Protein NDRG2 (NDRG2) in Homo sapiens (entries 1 to 291 of 583)

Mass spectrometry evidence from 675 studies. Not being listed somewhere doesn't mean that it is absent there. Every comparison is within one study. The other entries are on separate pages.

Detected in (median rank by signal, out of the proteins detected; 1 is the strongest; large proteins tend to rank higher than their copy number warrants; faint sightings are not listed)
cerebellar cortex	rank 70 of 1500 (1 study)
dentate gyrus	rank 130 of 4900 (1 study)
cerebellum	rank 140 of 3700 (5 studies, 56 to 170)
temporal cortex	rank 160 of 4800 (2 studies, 150 to 170)
medulla oblongata	rank 140 of 2900 (1 study)
middle temporal gyrus	rank 160 of 3200 (1 study)
sensorimotor cortex	rank 160 of 3200 (1 study)
olfactory bulb	rank 160 of 3000 (2 studies, 120 to 200)
organotypic epidermis	rank 240 of 6700 (1 study)
brainstem	rank 190 of 4000 (1 study)
premotor cortex	rank 200 of 3700 (1 study)
type 2 skeletal muscle fibers	rank 150 of 1900 (1 study)
brain	rank 240 of 4700 (5 studies, 100 to 250)
colon goblet cells	rank 300 of 6800 (1 study)
adrenal medulla	rank 190 of 2400 (1 study)
soleus muscle	rank 270 of 4700 (2 studies, 260 to 280)
glioblastoma tumor	rank 240 of 3100 (1 study)
frontal cortex	rank 250 of 3500 (6 studies, 190 to 420)
right ventricle myocardium	rank 220 of 2600 (1 study)
occipital cortex	rank 260 of 3800 (1 study)
dorsolateral prefrontal cortex	rank 240 of 2800 (1 study)
type 1 skeletal muscle fibers	rank 200 of 1900 (1 study)
substantia nigra	rank 260 of 3200 (4 studies, 170 to 430)
cerebral cortex	rank 340 of 5500 (5 studies, 120 to 480)
hippocampus	rank 320 of 4100 (4 studies, 180 to 490)
temporal lobe	rank 310 of 3800 (1 study)
parietal cortex	rank 310 of 3700 (1 study)
entorhinal cortex	rank 370 of 4800 (1 study)
interventricular septum	rank 390 of 5400 (1 study)
skeletal muscle	rank 250 of 2100 (17 studies, middle half 210 to 340)
high-grade glioma	rank 340 of 3500 (2 studies, 250 to 430)
liver	rank 400 of 4700 (21 studies, middle half 360 to 670)
tear fluid	rank 300 of 2400 (7 studies, 200 to 410)
white matter	rank 280 of 2000 (6 studies, 210 to 380)
CA1 region of hippocampus	rank 470 of 5300 (1 study)
prefrontal cortex	rank 270 of 1600 (3 studies, 170 to 880)
meninges	rank 330 of 2400 (1 study)
retina	rank 430 of 4100 (2 studies, 400 to 460)
primary hepatocytes	rank 480 of 4900 (3 studies, 380 to 880)
left ventricle	rank 500 of 5000 (5 studies, 370 to 670)
skeletal muscle fibers	rank 330 of 2200 (7 studies, 88 to 520)
skin organoid epidermis	rank 610 of 7100 (1 study)
hippocampal graft (Homo sapiens with Mus musculus)	rank 700 of 7600 (1 study)
articular chondrocytes	rank 680 of 7200 (1 study)
bronchial epithelial cells (Homo sapiens with Severe acute respiratory syndrome-related coronavirus)	rank 600 of 5400 (1 study)
LGG275 astrocytoma cells	rank 590 of 5300 (1 study)
motor cortex	rank 450 of 3000 (1 study)
tear fluid and conjunctival cells	rank 270 of 1100 (1 study)
muscle-tendon tissue	rank 460 of 3000 (1 study)
hepatocytes	rank 520 of 3500 (7 studies, 300 to 1100)
left ventricle myocardium	rank 470 of 2700 (3 studies, 230 to 900)
perirhinal cortex	rank 650 of 4900 (1 study)
brain parenchyma	rank 220 of 570 (1 study)
bronchial epithelial cells (Homo sapiens with Severe acute respiratory syndrome coronavirus 2)	rank 690 of 5400 (1 study)
Purkinje cells	rank 560 of 3400 (1 study)
dental pulp	rank 290 of 870 (1 study)
epiretinal membrane	rank 340 of 1200 (1 study)
spleen	rank 580 of 3200 (1 study)
vestibular schwannoma	rank 250 of 530 (1 study)
microglia	rank 910 of 7200 (1 study)
heart left ventricle	rank 600 of 3100 (5 studies, 400 to 1600)
gingival crevicular fluid (Homo sapiens with microbial community)	rank 540 of 2500 (1 study)
transplanted colon organoids	rank 780 of 4700 (1 study)
adrenal gland	rank 900 of 6300 (3 studies, 590 to 910)
inner limiting membrane	rank 300 of 670 (1 study)
stratum corneum	rank 690 of 3500 (1 study)
iPSC-derived microglia	rank 930 of 6500 (3 studies, 540 to 1400)
differentiated neural progenitor cells	rank 910 of 5900 (1 study)
olfactory mucosa	rank 680 of 3300 (1 study)
right atrial appendage	rank 750 of 3900 (1 study)
adipose tissue mast cells	rank 660 of 3000 (1 study)
right atrium	rank 890 of 5200 (2 studies, 840 to 940)
ocular surface	rank 500 of 1600 (1 study)
heart	rank 810 of 4200 (3 studies, 570 to 1200)
urinary bladder	rank 860 of 4600 (1 study)
glomeruli	rank 520 of 1600 (3 studies, 440 to 860)
ventricular zone	rank 660 of 2600 (1 study)
skin mast cells	rank 710 of 2900 (1 study)
skeletal muscle interstitial fluid	rank 260 of 380 (1 study)
synovial membrane	rank 1100 of 7000 (1 study)
nasal epithelium ALI culture	rank 870 of 4300 (1 study)
colon mucosa	rank 820 of 3700 (4 studies, 510 to 1600)
peripheral nerve	rank 280 of 450 (1 study)
bile duct	rank 920 of 4600 (1 study)
pheochromocytoma cells	rank 810 of 3600 (1 study)
nasal epithelium ALI culture (Homo sapiens with Severe acute respiratory syndrome coronavirus 2)	rank 900 of 4300 (1 study)
jejunal mucosa	rank 1100 of 6400 (1 study)
saliva	rank 480 of 1200 (1 study)
left atrium	rank 1000 of 5300 (1 study)
saliva (microbial community with Homo sapiens)	rank 490 of 1100 (1 study)
hepatic progenitor cells	rank 850 of 3400 (1 study)
subcutaneous adipose tissue	rank 820 of 3100 (4 studies, 400 to 1200)
iPSC-derived cardiomyocytes	rank 1000 of 4600 (8 studies, middle half 810 to 1600)
skin	rank 870 of 3400 (10 studies, middle half 600 to 1300)
aortic valve	rank 920 of 3800 (1 study)
esophageal epithelium	rank 760 of 2500 (1 study)
jejunal enterocytes	rank 1200 of 6200 (1 study)
anterior lens capsule	rank 1100 of 5500 (1 study)
ovary	rank 730 of 2300 (1 study)
skin tumor	rank 1200 of 6500 (1 study)
hepatocyte spheroids	rank 890 of 3200 (3 studies, 610 to 930)
spinal cord	rank 450 of 820 (1 study)
cerebrospinal fluid	rank 500 of 960 (16 studies, middle half 410 to 590)
myocardium	rank 860 of 2800 (1 study)
air-liquid interface bronchial epithelial cultures (Homo sapiens with Rhinovirus C)	rank 710 of 1900 (1 study)
glioblastoma	rank 990 of 3600 (7 studies, 520 to 7000)
esophagus	rank 1100 of 4600 (4 studies, 740 to 2600)
colon submucosa/wall	rank 930 of 3000 (1 study)
DAOY cells	rank 1400 of 7000 (1 study)
SW1463 cells	rank 1600 of 8600 (1 study)
KURAMOCHI cells	rank 1200 of 5100 (1 study)
cerebellar white matter	rank 510 of 890 (1 study)
stem cell-derived cardiomyocyte aggregates	rank 1100 of 4000 (1 study)
dermal interstitial fluid	rank 630 of 1300 (1 study)
exocrine pancreas	rank 1300 of 5800 (2 studies, 780 to 1900)
thoracic aorta	rank 1500 of 6800 (1 study)
glomerulus	rank 760 of 1800 (5 studies, 420 to 1100)
granulosa cells	rank 1100 of 4000 (4 studies, 870 to 1400)
colon organoids	rank 1500 of 7500 (1 study)
sputum	rank 790 of 1900 (2 studies, 780 to 800)
metastatic pancreatic ductal adenocarcinoma tumor	rank 1500 of 7000 (1 study)
honeycomb cyst airway	rank 1100 of 3500 (1 study)
bronchial epithelial cells	rank 1200 of 4600 (2 studies, 1000 to 1500)
fibroblastic foci	rank 950 of 2700 (1 study)
differentiated neurons	rank 1000 of 3200 (1 study)
tumor interstitial fluid	rank 880 of 2200 (1 study)
skin-derived mast cells	rank 1200 of 4100 (1 study)
ovarian tumor	rank 1600 of 7300 (3 studies, 1600 to 2600)
cartilage chondrocytes	rank 1000 of 3100 (1 study)
visceral adipose tissue	rank 910 of 2300 (3 studies, 410 to 1200)
cerebral organoids	rank 1500 of 6100 (7 studies, 880 to 2800)
occipital artery	rank 1200 of 4200 (1 study)
sperm	rank 1300 of 4500 (4 studies, 160 to 2200)
cardiac organoids	rank 1400 of 5200 (2 studies, 1200 to 1600)
left atrial appendage	rank 910 of 2200 (1 study)
colon	rank 1300 of 4400 (5 studies, 570 to 2200)
exocrine pancreas parenchyma	rank 1500 of 5900 (1 study)
medulloblastoma	rank 1700 of 7700 (2 studies, 1700 to 1800)
sweat	rank 600 of 920 (2 studies, 590 to 610)
lung	rank 1500 of 5800 (5 studies, 1100 to 3700)
temporal artery	rank 1300 of 4200 (1 study)
upper respiratory tract swabs (Homo sapiens with Severe acute respiratory syndrome coronavirus 2)	rank 690 of 1200 (1 study)
neurons	rank 1500 of 5800 (1 study)
double-positive cells	rank 1500 of 5800 (1 study)
telencephalic organoids	rank 1500 of 5900 (1 study)
pancreatic neuroendocrine neoplasm	rank 1700 of 7000 (1 study)
medulloblastoma tumor	rank 1800 of 8300 (1 study)
HepAD38 cells	rank 1300 of 4400 (1 study)
breast tumor	rank 1400 of 4900 (3 studies, 1300 to 1800)
teratoma	rank 1200 of 3400 (1 study)
frontal lobe	rank 1100 of 3000 (1 study)
paraganglioma	rank 1200 of 3500 (1 study)
OCI-AML2 cells	rank 1400 of 4400 (2 studies, 1100 to 1700)
tumor	rank 1700 of 6200 (1 study)
cardiac microtissue	rank 1200 of 3300 (1 study)
kidney tubulointerstitium	rank 1800 of 6800 (1 study)
colorectal tumor	rank 1600 of 5100 (4 studies, 970 to 3400)
amygdala	rank 940 of 1700 (1 study)
femoral artery	rank 1400 of 3600 (1 study)
LNCaP cells	rank 1600 of 5000 (8 studies, middle half 1300 to 2200)
lung tumor	rank 1800 of 6600 (3 studies, 1500 to 2600)
trigeminal ganglion	rank 1100 of 2300 (1 study)
CaOV3 cells	rank 1600 of 5000 (1 study)
epidermis	rank 1100 of 2300 (3 studies, 400 to 1500)
iPSC-derived midbrain dopaminergic neurons	rank 1900 of 6800 (2 studies, 1400 to 2400)
kidney	rank 1300 of 3000 (3 studies, 1200 to 1800)
head and neck squamous cell carcinoma tumor	rank 2300 of 9200 (1 study)
tonsil	rank 1700 of 5000 (1 study)
iris	rank 1300 of 2800 (1 study)
nasal mucosa	rank 1200 of 2400 (2 studies, 460 to 1900)
HSMM-C3 cells	rank 1600 of 4100 (1 study)
mitral valve	rank 1300 of 3000 (1 study)
liver metastasis	rank 2100 of 7000 (1 study)
melanoma tumor	rank 1300 of 2700 (1 study)
HepaRG cells	rank 1200 of 2200 (2 studies, 1000 to 1300)
bronchoalveolar lavage fluid	rank 1100 of 1800 (1 study)
IGROV1 cells	rank 1800 of 5200 (1 study)
pancreas	rank 1300 of 2600 (5 studies, 700 to 2000)
NIH:OVCAR-3 cells	rank 1800 of 4900 (1 study)
THP-1 macrophages	rank 1900 of 5500 (5 studies, 970 to 3400)
melanoma	rank 2200 of 7300 (3 studies, 1300 to 2500)
iPSC-derived podocytes	rank 1500 of 3400 (1 study)
Huh7 cells (Homo sapiens with Poliovirus)	rank 1100 of 1800 (1 study)
pancreatic stroma	rank 1900 of 5300 (1 study)
colorectal adenoma	rank 1900 of 5200 (2 studies, 1100 to 2700)
amniotic fluid cells	rank 1200 of 2200 (2 studies)
cortical organoids	rank 1800 of 4900 (4 studies, 700 to 2000)
testis	rank 2000 of 5700 (1 study)
thyroid gland	rank 1700 of 4000 (1 study)
LS180 cells	rank 2800 of 11000 (1 study)
AMO-1 cells	rank 2000 of 5300 (1 study)
breast	rank 1300 of 2300 (4 studies, 700 to 2300)
kidney cortex	rank 1900 of 4600 (2 studies, 1400 to 2300)
kidney organoids	rank 1700 of 3800 (2 studies, 1600 to 1800)
Huh7 cells (Homo sapiens with Zika virus)	rank 1200 of 1800 (1 study)
NUGC cells	rank 1300 of 2200 (1 study)
monocyte-derived dendritic cells	rank 1300 of 2100 (1 study)
iPSC-derived cardiac cells	rank 2300 of 6800 (1 study)
choroid plexus organoids	rank 2300 of 6300 (1 study)
liver spheroids	rank 2200 of 5900 (1 study)
hESC-derived organoids	rank 2500 of 7200 (1 study)
cortical plate	rank 1500 of 2600 (1 study)
pancreatic tumor	rank 2600 of 7600 (3 studies, 1600 to 2600)
PeTa cells	rank 1800 of 3700 (1 study)
RT-112 cells	rank 1500 of 2600 (2 studies, 1300 to 1800)
NT2-D1 cells	rank 2100 of 5000 (1 study)
dental plaque (microbial community with Homo sapiens)	rank 1500 of 2500 (1 study)
neural stem cell spheroids	rank 1600 of 2600 (1 study)
urine	rank 1500 of 2300 (2 studies, 1400 to 1500)
PC-3 cells	rank 2000 of 3900 (3 studies, 1300 to 6200)
prostate	rank 1600 of 2500 (3 studies, 330 to 1600)
infrarenal aorta	rank 1500 of 2300 (1 study)
diffuse intrinsic pontine glioma cells	rank 1800 of 3300 (1 study)
epithelium overlying fibroblastic foci	rank 1600 of 2500 (1 study)
H460 cells	rank 2600 of 6500 (1 study)
brain organoids (Homo sapiens with Oropouche virus)	rank 2300 of 5200 (1 study)
T47D cells	rank 2500 of 5800 (2 studies, 1800 to 3100)
HCT-15 cells	rank 2500 of 5900 (2 studies, 1300 to 3700)
retinal pigment epithelium	rank 2700 of 7100 (1 study)
small airway	rank 1700 of 2600 (1 study)
intestinal epithelial cell monolayers	rank 2400 of 5500 (1 study)
OVSAHO cells	rank 2300 of 5000 (1 study)
lentoid bodies	rank 3100 of 8700 (1 study)
SW1990 cells	rank 2800 of 7000 (1 study)
oral squamous cell carcinoma	rank 2200 of 4600 (1 study)
naive T cells	rank 2500 of 5400 (1 study)
iPSC-derived dopaminergic neurons	rank 3100 of 8800 (1 study)
HEL cells	rank 2500 of 5500 (1 study)
pancreatic cancer cell lines	rank 2000 of 3500 (1 study)
craniopharyngioma	rank 2000 of 3600 (1 study)
pancreatic duct-like organoids	rank 2400 of 5200 (2 studies, 1200 to 3700)
keratinocytes	rank 2200 of 4300 (1 study)
HepG2 cells	rank 3000 of 7400 (14 studies, middle half 2400 to 3300)
OCI-AML3 cells	rank 1900 of 2900 (1 study)
HEK293A cells	rank 2300 of 4400 (1 study)
Huh-7 Lunet cells	rank 1800 of 2700 (1 study)
neural progenitor cells	rank 2800 of 6700 (2 studies, 1400 to 4300)
iPSC-derived macrophages	rank 2500 of 5300 (3 studies, 1300 to 5200)
patient-derived glioblastoma cells	rank 2200 of 4100 (1 study)
LS174T cells	rank 2700 of 6000 (1 study)
MOLM-13 cells	rank 3100 of 7600 (2 studies, 2900 to 3200)
prostate cancer organoids	rank 3000 of 7100 (1 study)
iPSC-derived retinal pigment epithelium	rank 3100 of 7600 (1 study)
memory T cells	rank 2600 of 5500 (1 study)
iPSC-derived cardioids	rank 2400 of 4600 (1 study)
U2OS cells	rank 2900 of 6600 (11 studies, middle half 2500 to 3700)
K562 cells	rank 2800 of 6200 (19 studies, middle half 2000 to 3200)
colorectal cancer organoids	rank 2900 of 6300 (2 studies, 1500 to 4300)
monocyte-derived macrophages	rank 2100 of 3400 (3 studies, 840 to 2100)
HaCaT cells	rank 3400 of 8400 (3 studies, 2600 to 4700)
pancreatic tumor epithelium	rank 2100 of 3200 (1 study)
QBI-293 cells	rank 3100 of 7000 (1 study)
jejunal enteroids	rank 3100 of 6700 (1 study)
pancreatic islets	rank 2600 of 4700 (3 studies, 1900 to 3300)
midbrain organoids	rank 2500 of 4400 (2 studies, 1200 to 3800)
Huh7 xenograft tumor (Homo sapiens with Mus musculus)	rank 2600 of 4400 (1 study)
LNCaP AI cells	rank 3200 of 6700 (1 study)
kidney tubules	rank 2800 of 5000 (1 study)
LX-2 cells	rank 3400 of 7300 (2 studies, 2800 to 4100)
HEK293T cells	rank 3200 of 6200 (27 studies, middle half 2500 to 3600)
iPSC-derived astrocytes	rank 3100 of 6100 (2 studies, 3100 to 3200)
induced neurons	rank 3500 of 7600 (3 studies)
MCF7 and T47D cells	rank 3500 of 7400 (1 study)
embryoid bodies	rank 2800 of 4700 (1 study)
HMC3 cells	rank 3700 of 8200 (1 study)
Ishikawa cells	rank 2600 of 3900 (1 study)
CD4+ CAR-T cells	rank 3000 of 5100 (1 study)
SNU-C5 cells (Homo sapiens with Escherichia coli)	rank 4000 of 9100 (1 study)
Huh7 cells	rank 3800 of 7900 (6 studies, 2600 to 5300)
HAP1 cells	rank 3600 of 7100 (7 studies, 3000 to 4500)
glioma stem cells	rank 3900 of 8500 (2 studies, 3000 to 4800)
prostate cancer cells	rank 4200 of 9600 (1 study)
A2780 cells	rank 3000 of 4900 (1 study)
HCC1937 cells	rank 2700 of 4100 (1 study)
HEK293 cells	rank 3600 of 7100 (24 studies, middle half 2900 to 4600)
BT-474 cells	rank 3400 of 6100 (3 studies, 2300 to 3500)
RD cells	rank 3800 of 7700 (2 studies, 2400 to 5300)
bone marrow plasma cells	rank 2700 of 3900 (1 study)
SNU-C5 cells	rank 3900 of 8000 (1 study)
ERα-CALUX cells	rank 3000 of 4700 (1 study)
MDA-MB-468 cells	rank 4600 of 11000 (1 study)
GP2d cells	rank 3500 of 6200 (1 study)
KM12C cells	rank 3700 of 6800 (1 study)
22Rv1 cells	rank 3700 of 6700 (3 studies, 1200 to 4900)
stem cell-derived islets	rank 3100 of 4700 (1 study)
HEK293T cells (Homo sapiens with Severe acute respiratory syndrome coronavirus 2)	rank 3300 of 5200 (1 study)
induced pluripotent stem cells	rank 4000 of 7800 (10 studies, middle half 3600 to 4300)
carotid atherosclerotic plaque	rank 3000 of 4400 (1 study)
MEG-01 cells	rank 3900 of 7300 (2 studies, 3300 to 4600)
COR-L24 cells	rank 4300 of 8500 (1 study)
skull	rank 3300 of 5100 (1 study)